# Phosphorylation changes in human HMEC-1 endothelial cells 30 minutes after vesicles from calcium ionophore-treated cardiac progenitor cells versus PBS (rows 1–250 of 500)

HMEC-1 microvascular endothelial cells were exposed for 30 minutes to PBS or to vesicles from human cardiac progenitor cells that had been treated with the calcium ionophore A23187 for 24 hours. A23187 raises intracellular calcium and is usually described as increasing vesicle release, but in this study it did not increase release from these cells. Vesicles from ionophore-treated cells lose the pro-angiogenic activity of vesicles from untreated cells.

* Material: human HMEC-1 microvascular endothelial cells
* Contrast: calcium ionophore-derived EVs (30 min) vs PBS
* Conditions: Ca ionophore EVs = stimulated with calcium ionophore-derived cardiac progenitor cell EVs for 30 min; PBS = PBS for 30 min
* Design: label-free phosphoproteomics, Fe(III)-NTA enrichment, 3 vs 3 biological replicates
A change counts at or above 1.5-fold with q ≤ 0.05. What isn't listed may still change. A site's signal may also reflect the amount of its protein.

Of 4216 phosphorylation sites tested, 239 were higher and 261 lower in “Ca ionophore EVs” than in “PBS”.

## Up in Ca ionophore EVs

| gene name | residue | protein id | protein | fold change | consistent replicates | q |
| --- | --- | --- | --- | --- | --- | --- |
| STAT3 | Y705 | P40763 | Signal transducer and activator of transcription 3 | 5.3× | 3/3 | 9e-05 |
| RPS6 | S235 | P62753 | Small ribosomal subunit protein eS6 | 5.2× | 3/3 | 0.0002 |
| MARCKS | S163 | P29966 | Myristoylated alanine-rich C-kinase substrate | 4.4× | 2/2 | 0.04 |
| MARCKS | S81 | P29966 | Myristoylated alanine-rich C-kinase substrate | 3.7× | 3/3 | 0.0009 |
| NCL | S145 and/or S153 | P19338 | Nucleolin | 3.5× | 3/3 | 0.002 |
| MARCKS | S101 | P29966 | Myristoylated alanine-rich C-kinase substrate | 3.4× | 3/3 | 0.0001 |
| MARCKS | S118 | P29966 | Myristoylated alanine-rich C-kinase substrate | 3.2× | 3/3 | 0.0002 |
| NUCKS1 | T202 and/or S204 | Q9H1E3 | Nuclear ubiquitous casein and cyclin-dependent kinase substrate 1 | 3.1× | 3/3 | 0.0002 |
| PTMA | S9 | P06454 | Prothymosin alpha | 3.1× | 3/3 | 0.0002 |
| MARCKSL1 | S22 | P49006 | MARCKS-related protein | 3.1× | 3/3 | 0.0002 |
| PTMA | S2 | P06454 | Prothymosin alpha | 3× | 3/3 | 0.0003 |
| ARHGAP29 | S913 | Q52LW3 | Rho GTPase-activating protein 29 | 2.9× | 3/3 | 0.004 |
| ERCC6L | S1028 | Q2NKX8 | DNA excision repair protein ERCC-6-like | 2.8× | 3/3 | 0.003 |
| NUCKS1 | S181 | Q9H1E3 | Nuclear ubiquitous casein and cyclin-dependent kinase substrate 1 | 2.8× | 3/3 | 0.0002 |
| PDS5B | S1257 | Q9NTI5 | Sister chromatid cohesion protein PDS5 homolog B | 2.7× | 3/3 | 0.002 |
| YBX1 | S176 | P67809 | Y-box-binding protein 1 | 2.7× | 3/3 | 0.003 |
| AHNAK | S5110 | Q09666 | Neuroblast differentiation-associated protein AHNAK | 2.7× | 3/3 | 0.003 |
| MARCKS | S27 | P29966 | Myristoylated alanine-rich C-kinase substrate | 2.7× | 3/3 | 0.0002 |
| AHNAK | S93 | Q09666 | Neuroblast differentiation-associated protein AHNAK | 2.6× | 3/3 | 0.002 |
| JPT1 | S87 | Q9UK76 | Jupiter microtubule associated homolog 1 | 2.6× | 3/3 | 0.002 |
| CAP1 | S310 | Q01518 | Adenylyl cyclase-associated protein 1 | 2.6× | 3/3 | 0.0008 |
| AKT1S1 | T246 | Q96B36 | Proline-rich AKT1 substrate 1 | 2.6× | 3/3 | 0.0002 |
| NUCKS1 | T179 | Q9H1E3 | Nuclear ubiquitous casein and cyclin-dependent kinase substrate 1 | 2.6× | 3/3 | 0.0007 |
| TMSB4X | T34 | P62328 | Thymosin beta-4 | 2.6× | 2/2 | 0.02 |
| USP36 | S742 | Q9P275 | Ubiquitin carboxyl-terminal hydrolase 36 | 2.6× | 2/2 | 0.03 |
| ALG3 | S13 | Q92685 | Dol-P-Man:Man(5)GlcNAc(2)-PP-Dol alpha-1,3-mannosyltransferase | 2.6× | 3/3 | 0.001 |
| UTP18 | S210 | Q9Y5J1 | U3 small nucleolar RNA-associated protein 18 homolog | 2.6× | 3/3 | 0.001 |
| NUCKS1 | S214 | Q9H1E3 | Nuclear ubiquitous casein and cyclin-dependent kinase substrate 1 | 2.5× | 3/3 | 0.0002 |
| HDGF | S132 and/or S133 | P51858 | Hepatoma-derived growth factor | 2.4× | 3/3 | 0.0007 |
| MARCKS | T150 | P29966 | Myristoylated alanine-rich C-kinase substrate | 2.4× | 2/2 | 0.006 |
| HTATSF1 | S702 | O43719 | 17S U2 SnRNP complex component HTATSF1 | 2.4× | 3/3 | 0.0008 |
| HSP90AA1 | S263 | P07900 | Heat shock protein HSP 90-alpha | 2.4× | 3/3 | 0.0002 |
| NEK9 | T333 | Q8TD19 | Serine/threonine-protein kinase Nek9 | 2.4× | 2/2 | 0.01 |
| PEA15 | S104 | Q15121 | Astrocytic phosphoprotein PEA-15 | 2.4× | 3/3 | 0.0002 |
| MYH9 | S1714 | P35579 | Myosin-9 | 2.3× | 3/3 | 0.0003 |
| UTP3 | S365 and/or S368 | Q9NQZ2 | Something about silencing protein 10 | 2.3× | 3/3 | 0.004 |
| RPLP2 | S16 | P05387 | Large ribosomal subunit protein P2 | 2.3× | 3/3 | 0.02 |
| EIF5 | S389 and/or S390 | P55010 | Eukaryotic translation initiation factor 5 | 2.3× | 3/3 | 0.01 |
| AHNAK | S135 | Q09666 | Neuroblast differentiation-associated protein AHNAK | 2.3× | 3/3 | 0.002 |
| AKAP17A | S537 | Q02040 | A-kinase anchor protein 17A | 2.3× | 3/3 | 0.004 |
| WRNIP1 | S75 | Q96S55 | ATPase WRNIP1 | 2.2× | 3/3 | 0.0002 |
| MYBBP1A | S11 | Q9BQG0 | Myb-binding protein 1A | 2.2× | 2/2 | 0.01 |
| H1-2 | S2 | P16403 | Histone H1.2 | 2.2× | 3/3 | 0.04 |
| SEPTIN2 | S218 | Q15019 | Septin-2 | 2.2× | 3/3 | 0.0004 |
| EPN1 | S454 | Q9Y6I3 | Epsin-1 | 2.2× | 3/3 | 0.01 |
| LIG3 | S242 | P49916 | DNA ligase 3 | 2.1× | 3/3 | 0.007 |
| NOP2 | S786 | P46087 | 28S rRNA (cytosine(4447)-C(5))-methyltransferase | 2.1× | 3/3 | 0.0007 |
| SGTB | S297 | Q96EQ0 | Small glutamine-rich tetratricopeptide repeat-containing protein beta | 2.1× | 3/3 | 0.0008 |
| MAP1B | S831 and/or S832 | P46821 | Microtubule-associated protein 1B | 2.1× | 3/3 | 0.0008 |
| SRFBP1 | S264 | Q8NEF9 | Serum response factor-binding protein 1 | 2.1× | 3/3 | 0.003 |
| YBX1 | S165 | P67809 | Y-box-binding protein 1 | 2.1× | 3/3 | 0.0007 |
| CCNY | S326 | Q8ND76 | Cyclin-Y | 2.1× | 3/3 | 0.004 |
| RAF1 | S642 | P04049 | RAF proto-oncogene serine/threonine-protein kinase | 2.1× | 3/3 | 0.002 |
| SGTA | S305 | O43765 | Small glutamine-rich tetratricopeptide repeat-containing protein alpha | 2.1× | 2/2 | 0.02 |
| RAD23B | S160 | P54727 | UV excision repair protein RAD23 homolog B | 2.1× | 3/3 | 0.0007 |
| TMSB4X | S2 | P62328 | Thymosin beta-4 | 2.1× | 3/3 | 0.01 |
| MARCKS | S170 | P29966 | Myristoylated alanine-rich C-kinase substrate | 2.1× | 3/3 | 0.002 |
| RAB3GAP1 | S537 | Q15042 | Rab3 GTPase-activating protein catalytic subunit | 2× | 3/3 | 0.002 |
| HTATSF1 | S676 | O43719 | 17S U2 SnRNP complex component HTATSF1 | 2× | 3/3 | 0.0002 |
| SUN2 | S12 | Q9UH99 | SUN domain-containing protein 2 | 2× | 3/3 | 0.003 |
| HMGA1 | S102 and/or S103 | P17096 | High mobility group protein HMG-I/HMG-Y | 2× | 3/3 | 0.003 |
| MDM2 | S166 | Q00987 | E3 ubiquitin-protein ligase Mdm2 | 2× | 3/3 | 0.006 |
| JPT2 | S97 | Q9H910 | Jupiter microtubule associated homolog 2 | 2× | 3/3 | 0.007 |
| SLK | S340 | Q9H2G2 | STE20-like serine/threonine-protein kinase | 2× | 3/3 | 0.002 |
| SRRM1 | S465 | Q8IYB3 | Serine/arginine repetitive matrix protein 1 | 2× | 3/3 | 0.005 |
| TMOD3 | S25 | Q9NYL9 | Tropomodulin-3 | 2× | 3/3 | 0.03 |
| NOP56 | S569 and/or S570 | O00567 | Nucleolar protein 56 | 2× | 3/3 | 0.009 |
| TMSB4X | T23 | P62328 | Thymosin beta-4 | 1.9× | 3/3 | 0.007 |
| DDX10 | S7 | Q13206 | Probable ATP-dependent RNA helicase DDX10 | 1.9× | 3/3 | 0.002 |
| OXR1 | S202 | Q8N573 | Oxidation resistance protein 1 | 1.9× | 3/3 | 0.003 |
| SAFB | S604 | Q15424 | Scaffold attachment factor B1 | 1.9× | 3/3 | 0.001 |
| HNRNPC | S260 | P07910 | Heterogeneous nuclear ribonucleoproteins C1/C2 | 1.9× | 3/3 | 0.002 |
| PTPN14 | S593 | Q15678 | Tyrosine-protein phosphatase non-receptor type 14 | 1.9× | 3/3 | 0.002 |
| RAB11FIP5 | S395 | Q9BXF6 | Rab11 family-interacting protein 5 | 1.9× | 3/3 | 0.003 |
| NOP2 | S67 | P46087 | 28S rRNA (cytosine(4447)-C(5))-methyltransferase | 1.9× | 2/2 | 0.03 |
| BNIP2 | S114 | Q12982 | BCL2/adenovirus E1B 19 kDa protein-interacting protein 2 | 1.9× | 3/3 | 0.0007 |
| NCBP1 | S22 | Q09161 | Nuclear cap-binding protein subunit 1 | 1.9× | 3/3 | 0.001 |
| NUP50 | S221 | Q9UKX7 | Nuclear pore complex protein Nup50 | 1.9× | 3/3 | 0.003 |
| PGRMC2 | T211 | O15173 | Membrane-associated progesterone receptor component 2 | 1.9× | 3/3 | 0.0007 |
| NOP2 | S732 | P46087 | 28S rRNA (cytosine(4447)-C(5))-methyltransferase | 1.9× | 3/3 | 0.0004 |
| RAB11FIP5 | S538 | Q9BXF6 | Rab11 family-interacting protein 5 | 1.9× | 3/3 | 0.01 |
| PXN | S258 | P49023 | Paxillin | 1.9× | 3/3 | 0.002 |
| SRRM2 | S2664 | Q9UQ35 | Serine/arginine repetitive matrix protein 2 | 1.9× | 3/3 | 0.009 |
| CAVIN1 | S167 | Q6NZI2 | Caveolae-associated protein 1 | 1.9× | 3/3 | 0.002 |
| ACIN1 | S710 | Q9UKV3 | Apoptotic chromatin condensation inducer in the nucleus | 1.9× | 3/3 | 0.0004 |
| PUM1 | S709 | Q14671 | Pumilio homolog 1 | 1.9× | 3/3 | 0.0005 |
| DDX21 | S121 | Q9NR30 | Nucleolar RNA helicase 2 | 1.9× | 3/3 | 0.003 |
| MARS1 | T824 | P56192 | Methionine--tRNA ligase, cytoplasmic | 1.9× | 3/3 | 0.003 |
| SLC20A2 | S256 and/or S259 | Q08357 | Sodium-dependent phosphate transporter 2 | 1.9× | 3/3 | 0.005 |
| PDS5B | S1283 | Q9NTI5 | Sister chromatid cohesion protein PDS5 homolog B | 1.8× | 3/3 | 0.002 |
| HMGA2 | S44 | P52926 | High mobility group protein HMGI-C | 1.8× | 3/3 | 0.02 |
| STARD13 | S133 | Q9Y3M8 | StAR-related lipid transfer protein 13 | 1.8× | 3/3 | 0.005 |
| PARN | S163 | O95453 | Poly(A)-specific ribonuclease PARN | 1.8× | 3/3 | 0.009 |
| ERICH1 | S254 | Q86X53 | Glutamate-rich protein 1 | 1.8× | 3/3 | 0.02 |
| DOCK7 | S180 | Q96N67 | Dedicator of cytokinesis protein 7 | 1.8× | 3/3 | 0.006 |
| CEBPZ | S629 | Q03701 | CCAAT/enhancer-binding protein zeta | 1.8× | 3/3 | 0.01 |
| ZNF326 | S270 | Q5BKZ1 | DBIRD complex subunit ZNF326 | 1.8× | 3/3 | 0.003 |
| INCENP | S263 | Q9NQS7 | Inner centromere protein | 1.8× | 2/2 | 0.008 |
| TOR1AIP1 | S156 and/or S157 | Q5JTV8 | Torsin-1A-interacting protein 1 | 1.8× | 3/3 | 0.008 |
| MAP1B | S1252 | P46821 | Microtubule-associated protein 1B | 1.8× | 3/3 | 0.02 |
| C1orf52 | S158 | Q8N6N3 | UPF0690 protein C1orf52 | 1.8× | 3/3 | 0.01 |
| AKAP12 | S371 | Q02952 | A-kinase anchor protein 12 | 1.8× | 3/3 | 0.001 |
| SF3B2 | S307 and/or S309 | Q13435 | Splicing factor 3B subunit 2 | 1.8× | 3/3 | 0.02 |
| ZC3H11A | S132 | O75152 | Zinc finger CCCH domain-containing protein 11A | 1.8× | 3/3 | 0.02 |
| AP3D1 | S658 | O14617 | AP-3 complex subunit delta-1 | 1.8× | 3/3 | 0.01 |
| MAP1B | T948 | P46821 | Microtubule-associated protein 1B | 1.8× | 3/3 | 0.02 |
| MACF1 | S3927 | Q9UPN3 | Microtubule-actin cross-linking factor 1, isoforms 1/2/3/4/5 | 1.8× | 3/3 | 0.003 |
| MYBBP1A | S1163 | Q9BQG0 | Myb-binding protein 1A | 1.8× | 3/3 | 0.002 |
| AHNAK | S5841 | Q09666 | Neuroblast differentiation-associated protein AHNAK | 1.8× | 3/3 | 0.006 |
| ERCC5 | S526 | P28715 | DNA excision repair protein ERCC-5 | 1.8× | 3/3 | 0.02 |
| ARHGAP21 | S924 | Q5T5U3 | Rho GTPase-activating protein 21 | 1.8× | 3/3 | 0.04 |
| PATL1 | T194 | Q86TB9 | Protein PAT1 homolog 1 | 1.8× | 3/3 | 0.002 |
| ARPP19 | S23 | P56211 | cAMP-regulated phosphoprotein 19 | 1.8× | 3/3 | 0.04 |
| AKAP12 | S286 | Q02952 | A-kinase anchor protein 12 | 1.8× | 3/3 | 0.01 |
| RSL1D1 | T415 | O76021 | Ribosomal L1 domain-containing protein 1 | 1.8× | 3/3 | 0.02 |
| RB1 | T373 | P06400 | Retinoblastoma-associated protein | 1.8× | 3/3 | 0.04 |
| BLOC1S3 | T63 and/or S65 | Q6QNY0 | Biogenesis of lysosome-related organelles complex 1 subunit 3 | 1.7× | 3/3 | 0.007 |
| PARVA | S14 | Q9NVD7 | Alpha-parvin | 1.7× | 3/3 | 0.004 |
| HDGFL2 | S454 | Q7Z4V5 | Hepatoma-derived growth factor-related protein 2 | 1.7× | 3/3 | 0.001 |
| MAP1B | S1501 | P46821 | Microtubule-associated protein 1B | 1.7× | 3/3 | 0.05 |
| MARCKS | S145 | P29966 | Myristoylated alanine-rich C-kinase substrate | 1.7× | 3/3 | 0.03 |
| CCDC88A | S1587 | Q3V6T2 | Girdin | 1.7× | 3/3 | 0.01 |
| AP3B1 | S276 | O00203 | AP-3 complex subunit beta-1 | 1.7× | 3/3 | 0.002 |
| VCAN | S2116 | P13611 | Versican core protein | 1.7× | 3/3 | 0.008 |
| THRAP3 | S939 | Q9Y2W1 | Thyroid hormone receptor-associated protein 3 | 1.7× | 3/3 | 0.0007 |

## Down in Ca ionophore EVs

| gene | residue | accession | name | fold change | consistent replicates | q |
| --- | --- | --- | --- | --- | --- | --- |
| MAPK1IP1L | S15 | Q8NDC0 | MAPK-interacting and spindle-stabilizing protein-like | 19× | 3/3 | 0.0002 |
| SRRM2 | S1329 | Q9UQ35 | Serine/arginine repetitive matrix protein 2 | 12× | 3/3 | 0.02 |
| EIF4G1 | S1187 | Q04637 | Eukaryotic translation initiation factor 4 gamma 1 | 8.9× | 3/3 | 4e-05 |
| SRRM2 | S1320 | Q9UQ35 | Serine/arginine repetitive matrix protein 2 | 6.6× | 3/3 | 0.003 |
| TCOF1 | S906 | Q13428 | Treacle protein | 5.1× | 3/3 | 0.0001 |
| CSNK2B | S209 | P67870 | Casein kinase II subunit beta | 5.1× | 3/3 | 9e-05 |
| KDM5C | S1359 | P41229 | Lysine-specific demethylase 5C | 5× | 2/2 | 0.002 |
| PRRC2C | S1544 | Q9Y520 | Protein PRRC2C | 4.6× | 3/3 | 0.0001 |
| PUM1 | S209 | Q14671 | Pumilio homolog 1 | 3.8× | 2/2 | 0.0003 |
| PRPSAP2 | S227 | O60256 | Phosphoribosyl pyrophosphate synthase-associated protein 2 | 3.8× | 2/2 | 0.005 |
| PPFIBP1 | S540 | Q86W92 | Liprin-beta-1 | 3.7× | 3/3 | 0.008 |
| NPM1 | S137 | P06748 | Nucleophosmin | 3.7× | 2/2 | 0.0009 |
| MAP1S | S731 | Q66K74 | Microtubule-associated protein 1S | 3.5× | 2/2 | 0.003 |
| BACC1 | S96 | Q8IXM2 | BPTF-associated chromatin complex component 1 | 3.4× | 3/3 | 0.0002 |
| PXYLP1 | T381 and/or S383 and/or S387 | Q8TE99 | 2-phosphoxylose phosphatase 1 | 3.2× | 3/3 | 0.0003 |
| SCRIB | S1378 | Q14160 | Protein scribble homolog | 3.2× | 3/3 | 0.0004 |
| PLEC | T4030 | Q15149 | Plectin | 3.2× | 3/3 | 0.002 |
| FTH1 | S179 | P02794 | Ferritin heavy chain | 3.1× | 3/3 | 0.008 |
| EIF4G1 | S1092 | Q04637 | Eukaryotic translation initiation factor 4 gamma 1 | 3.1× | 3/3 | 0.003 |
| PTPN21 | S637 | Q16825 | Tyrosine-protein phosphatase non-receptor type 21 | 3× | 3/3 | 0.01 |
| MARK3 | S583 | P27448 | MAP/microtubule affinity-regulating kinase 3 | 3× | 2/2 | 0.008 |
| PRP4K | S277 | Q13523 | Serine/threonine-protein kinase PRP4 homolog | 3× | 2/2 | 0.002 |
| CDC42BPA | S1545 | Q5VT25 | Serine/threonine-protein kinase MRCK alpha | 2.9× | 2/2 | 0.002 |
| SRRM1 | S781 | Q8IYB3 | Serine/arginine repetitive matrix protein 1 | 2.9× | 3/3 | 0.0002 |
| MCM2 | S139 | P49736 | DNA replication licensing factor MCM2 | 2.9× | 3/3 | 0.0001 |
| MATR3 | S598 | P43243 | Matrin-3 | 2.8× | 3/3 | 0.008 |
| MAP1B | S1438 and/or S1443 | P46821 | Microtubule-associated protein 1B | 2.8× | 3/3 | 0.003 |
| SQSTM1 | T269 | Q13501 | Sequestosome-1 | 2.7× | 3/3 | 0.008 |
| CTNND1 | S349 | O60716 | Catenin delta-1 | 2.7× | 3/3 | 0.01 |
| MCM3 | S728 | P25205 | DNA replication licensing factor MCM3 | 2.7× | 2/2 | 0.003 |
| LRRFIP1 | S120 | Q32MZ4 | Leucine-rich repeat flightless-interacting protein 1 | 2.7× | 3/3 | 0.002 |
| NUMA1 | T2000 | Q14980 | Nuclear mitotic apparatus protein 1 | 2.7× | 2/2 | 0.03 |
| PPP1R18 | S145 | Q6NYC8 | Phostensin | 2.7× | 2/2 | 0.0007 |
| NUDC | T108 | Q9Y266 | Nuclear migration protein nudC | 2.6× | 3/3 | 0.01 |
| SRSF11 | S366 and/or S368 and/or S370 | Q05519 | Serine/arginine-rich splicing factor 11 | 2.6× | 3/3 | 0.005 |
| FLNB | S983 | O75369 | Filamin-B | 2.6× | 3/3 | 0.004 |
| CLSPN | S1289 | Q9HAW4 | Claspin | 2.6× | 2/2 | 0.01 |
| CALD1 | S656 | Q05682 | Caldesmon | 2.6× | 3/3 | 0.002 |
| DVL3 | S125 | Q92997 | Segment polarity protein dishevelled homolog DVL-3 | 2.6× | 2/2 | 0.005 |
| CDK1 | T161 | P06493 | Cyclin-dependent kinase 1 | 2.5× | 3/3 | 0.03 |
| CDC42EP4 | S64 | Q9H3Q1 | Cdc42 effector protein 4 | 2.5× | 3/3 | 0.002 |
| OGFR | S484 | Q9NZT2 | Opioid growth factor receptor | 2.5× | 3/3 | 0.0007 |
| ZNF185 | S465 | O15231 | Zinc finger protein 185 | 2.5× | 3/3 | 0.0002 |
| PSIP1 | S177 | O75475 | PC4 and SFRS1-interacting protein | 2.5× | 3/3 | 0.004 |
| PI4KB | S266 | Q9UBF8 | Phosphatidylinositol 4-kinase beta | 2.5× | 2/2 | 0.01 |
| RIC1 | T992 | Q4ADV7 | Guanine nucleotide exchange factor subunit RIC1 | 2.5× | 2/2 | 0.02 |
| GPALPP1 | S105 | Q8IXQ4 | GPALPP motifs-containing protein 1 | 2.5× | 3/3 | 0.04 |
| ZNFX1 | S332 | Q9P2E3 | NFX1-type zinc finger-containing protein 1 | 2.4× | 3/3 | 0.0005 |
| CLASP1 | S1196 | Q7Z460 | CLIP-associating protein 1 | 2.4× | 3/3 | 0.0002 |
| SYNPO | S833 | Q8N3V7 | Synaptopodin | 2.4× | 3/3 | 0.03 |
| KLC2 | S582 | Q9H0B6 | Kinesin light chain 2 | 2.4× | 2/2 | 0.01 |
| GAPVD1 | S466 | Q14C86 | GTPase-activating protein and VPS9 domain-containing protein 1 | 2.4× | 3/3 | 0.004 |
| EPB41L2 | S614 | O43491 | Band 4.1-like protein 2 | 2.4× | 3/3 | 0.0002 |
| RASIP1 | S419 | Q5U651 | Ras-interacting protein 1 | 2.4× | 2/2 | 0.05 |
| ARHGAP29 | S949 | Q52LW3 | Rho GTPase-activating protein 29 | 2.4× | 3/3 | 0.001 |
| SRSF11 | S456 | Q05519 | Serine/arginine-rich splicing factor 11 | 2.4× | 3/3 | 0.004 |
| CTTNBP2NL | S568 | Q9P2B4 | CTTNBP2 N-terminal-like protein | 2.3× | 3/3 | 0.004 |
| ZRANB2 | S188 | O95218 | Zinc finger Ran-binding domain-containing protein 2 | 2.3× | 3/3 | 0.003 |
| SZRD1 | S107 | Q7Z422 | SUZ RNA-binding domain-containing | 2.3× | 2/2 | 0.002 |
| AP2A1 | S655 | O95782 | AP-2 complex subunit alpha-1 | 2.3× | 2/2 | 0.004 |
| SMARCC1 | S328 and/or S330 | Q92922 | SWI/SNF complex subunit SMARCC1 | 2.3× | 3/3 | 0.01 |
| CAVIN2 | S293 | O95810 | Caveolae-associated protein 2 | 2.3× | 3/3 | 0.0002 |
| RPS2 | S264 | P15880 | Small ribosomal subunit protein uS5 | 2.3× | 2/2 | 0.01 |
| ARFGAP2 | S146 | Q8N6H7 | ADP-ribosylation factor GTPase-activating protein 2 | 2.3× | 3/3 | 0.005 |
| MAP4 | S358 | P27816 | Microtubule-associated protein 4 | 2.3× | 3/3 | 0.0007 |
| PRKAB1 | S108 | Q9Y478 | 5'-AMP-activated protein kinase subunit beta-1 | 2.3× | 3/3 | 0.008 |
| EIF4G1 | T205 | Q04637 | Eukaryotic translation initiation factor 4 gamma 1 | 2.3× | 2/2 | 0.004 |
| KIF23 | S902 | Q02241 | Kinesin-like protein KIF23 | 2.3× | 3/3 | 0.003 |
| AHNAK | S5763 | Q09666 | Neuroblast differentiation-associated protein AHNAK | 2.2× | 3/3 | 0.0002 |
| TPI1 | S80 | P60174 | Triosephosphate isomerase | 2.2× | 3/3 | 0.02 |
| ERF | S327 | P50548 | ETS domain-containing transcription factor ERF | 2.2× | 2/2 | 0.004 |
| PTPN14 | S465 | Q15678 | Tyrosine-protein phosphatase non-receptor type 14 | 2.2× | 3/3 | 0.002 |
| AGFG1 | T177 | P52594 | Arf-GAP domain and FG repeat-containing protein 1 | 2.2× | 3/3 | 0.01 |
| IRF2BPL | S547 | Q9H1B7 | Probable E3 ubiquitin-protein ligase IRF2BPL | 2.2× | 2/2 | 0.01 |
| RNF113A | S253 | O15541 | E3 ubiquitin-protein ligase RNF113A | 2.2× | 3/3 | 0.02 |
| UBA1 | S13 | P22314 | Ubiquitin-like modifier-activating enzyme 1 | 2.2× | 2/2 | 0.02 |
| LIMA1 | S604 | Q9UHB6 | LIM domain and actin-binding protein 1 | 2.2× | 3/3 | 0.003 |
| DVL2 | S211 | O14641 | Segment polarity protein dishevelled homolog DVL-2 | 2.2× | 3/3 | 0.02 |
| MICALL1 | T467 | Q8N3F8 | MICAL-like protein 1 | 2.2× | 3/3 | 0.003 |
| SLC4A7 | S52 | Q9Y6M7 | Sodium bicarbonate cotransporter 3 | 2.2× | 3/3 | 0.002 |
| AKAP13 | S1876 | Q12802 | A-kinase anchor protein 13 | 2.2× | 3/3 | 0.02 |
| HERC1 | S1428 | Q15751 | Probable E3 ubiquitin-protein ligase HERC1 | 2.1× | 2/2 | 0.003 |
| PRRC2B | S1470 | Q5JSZ5 | Protein PRRC2B | 2.1× | 2/2 | 0.04 |
| CD2BP2 | S195 | O95400 | CD2 antigen cytoplasmic tail-binding protein 2 | 2.1× | 3/3 | 0.02 |
| NPM1 | S139 | P06748 | Nucleophosmin | 2.1× | 3/3 | 0.001 |
| TMEM230 | S24 | Q96A57 | Transmembrane protein 230 | 2.1× | 3/3 | 0.02 |
| PALM | T141 | O75781 | Paralemmin-1 | 2.1× | 2/2 | 0.02 |
| NUMB | S194 | P49757 | Protein numb homolog | 2.1× | 2/2 | 0.005 |
| NUF2 | S247 | Q9BZD4 | Kinetochore protein Nuf2 | 2.1× | 3/3 | 0.0007 |
| TDRD7 | S859 | Q8NHU6 | Tudor domain-containing protein 7 | 2.1× | 2/2 | 0.04 |
| PHACTR2 | S560 | O75167 | Phosphatase and actin regulator 2 | 2.1× | 2/2 | 0.05 |
| MAP1B | S1819 | P46821 | Microtubule-associated protein 1B | 2.1× | 3/3 | 0.01 |
| MAP3K20 | S727 | Q9NYL2 | Mitogen-activated protein kinase kinase kinase 20 | 2× | 3/3 | 0.007 |
| REEP3 | S152 | Q6NUK4 | Receptor expression-enhancing protein 3 | 2× | 2/2 | 0.05 |
| ZRANB2 | S120 | O95218 | Zinc finger Ran-binding domain-containing protein 2 | 2× | 3/3 | 0.001 |
| NFATC2IP | S204 | Q8NCF5 | NFATC2-interacting protein | 2× | 3/3 | 0.003 |
| TASOR | S262 | Q9UK61 | Protein TASOR | 2× | 3/3 | 0.001 |
| OBI1 | S210 | Q5W0B1 | ORC ubiquitin ligase 1 | 2× | 3/3 | 0.004 |
| CCDC93 | S305 | Q567U6 | Coiled-coil domain-containing protein 93 | 2× | 3/3 | 0.003 |
| ID3 | S5 | Q02535 | DNA-binding protein inhibitor ID-3 | 2× | 3/3 | 0.004 |
| ABI2 | S196 | Q9NYB9 | Abl interactor 2 | 2× | 2/2 | 0.01 |
| MAP3K2 | S239 | Q9Y2U5 | Mitogen-activated protein kinase kinase kinase 2 | 2× | 3/3 | 0.008 |
| SH3BP4 | S246 | Q9P0V3 | SH3 domain-binding protein 4 | 2× | 3/3 | 0.03 |
| SIRT1 | S14 | Q96EB6 | NAD-dependent protein deacetylase sirtuin-1 | 2× | 2/2 | 0.007 |
| SEC14L1 | T234 | Q92503 | SEC14-like protein 1 | 2× | 3/3 | 0.01 |
| SNTB2 | S393 | Q13425 | Beta-2-syntrophin | 2× | 3/3 | 0.0006 |
| FCHO2 | S387 and/or S391 | Q0JRZ9 | F-BAR domain only protein 2 | 2× | 3/3 | 0.02 |
| CDC42EP1 | S121 | Q00587 | Cdc42 effector protein 1 | 2× | 3/3 | 0.03 |
| SMAP2 | S219 | Q8WU79 | Stromal membrane-associated protein 2 | 2× | 2/2 | 0.02 |
| NMNAT1 | S117 | Q9HAN9 | Nicotinamide/nicotinic acid mononucleotide adenylyltransferase 1 | 2× | 2/2 | 0.02 |
| LUZP1 | S932 | Q86V48 | Leucine zipper protein 1 | 2× | 3/3 | 0.007 |
| FERMT2 | S666 | Q96AC1 | Fermitin family homolog 2 | 2× | 3/3 | 0.005 |
| ABI1 | S183 | Q8IZP0 | Abl interactor 1 | 2× | 3/3 | 0.03 |
| SQSTM1 | S332 | Q13501 | Sequestosome-1 | 1.9× | 3/3 | 0.007 |
| PRKAB1 | S182 | Q9Y478 | 5'-AMP-activated protein kinase subunit beta-1 | 1.9× | 2/2 | 0.02 |
| AFAP1L1 | S329 | Q8TED9 | Actin filament-associated protein 1-like 1 | 1.9× | 3/3 | 0.003 |
| NRBP1 | T232 | Q9UHY1 | Nuclear receptor-binding protein | 1.9× | 2/2 | 0.04 |
| CMTR1 | S31 | Q8N1G2 | Cap-specific mRNA (nucleoside-2'-O-)-methyltransferase 1 | 1.9× | 2/2 | 0.03 |
| PAK4 | S181 | O96013 | Serine/threonine-protein kinase PAK 4 | 1.9× | 3/3 | 0.002 |
| TBC1D4 | S591 | O60343 | TBC1 domain family member 4 | 1.9× | 3/3 | 0.02 |
| STXBP5 | S759 | Q5T5C0 | Syntaxin-binding protein 5 | 1.9× | 3/3 | 0.002 |
| DENND2B | S105 | P78524 | DENN domain-containing protein 2B | 1.9× | 3/3 | 0.02 |
| ANXA1 | S37 | P04083 | Annexin A1 | 1.9× | 2/2 | 0.03 |
| SIK3 | S551 | Q9Y2K2 | Serine/threonine-protein kinase SIK3 | 1.9× | 3/3 | 0.01 |
| NSFL1C | S114 | Q9UNZ2 | NSFL1 cofactor p47 | 1.9× | 3/3 | 0.006 |

Five MARCKS sites, including the protein kinase C site S163, and MARCKSL1 S22 rise. STAT3 Y705 and RPS6 S235 also increase about fivefold. Some ionophore carried over with the vesicles may contribute to these changes; this cannot be excluded.